**SAICAR**

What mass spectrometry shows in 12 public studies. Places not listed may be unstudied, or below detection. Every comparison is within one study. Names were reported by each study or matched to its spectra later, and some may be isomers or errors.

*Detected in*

- liver (Mus musculus); 3 studies
- 786-O cells (Homo sapiens); 1 study
- 786-M1A cells (Homo sapiens); 1 study
- neutrophils (Homo sapiens); 1 study
- UOK262 cells (Homo sapiens); 1 study
- blood serum (Homo sapiens); 1 study
- kidney epithelial cells (Mus musculus); 1 study
- T cells (Mus musculus); 1 study

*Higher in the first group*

- IL-4 (20 ng/ml, 16 h) vs untreated, in wild-type, in bone marrow-derived macrophages from C57BL/6J mice: quantified only in WT IL-4 (n=4)
- Fh1 knockout vs Fh1 floxed, both with Cas9 only, in Fh1 floxed mouse kidney epithelial cells expressing Cas9: 86× (n=3)
- Hira guide RNA sg1Hira vs Cas9 only, in Fh1 knockout cells, in Fh1 floxed mouse kidney epithelial cells expressing Cas9: 3.2× (n=3)
- Fh1 knockout vs Fh1 floxed, both with Cas9 only, in Fh1 floxed mouse kidney epithelial cells expressing Cas9: 25× (n=3)
- ndufs2-/- vs wild type, in whole 7-day-old zebrafish larvae: quantified only in ndufs2 mutant (n=3)
- E8I-Cre ATF4 transgene expression vs no-Cre control, in CD3/CD28-activated OT-1 T cells from mouse splenocytes: 30× (n=4)

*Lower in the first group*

- Crohn's disease vs healthy controls, in human feces: 3.6× (n=27)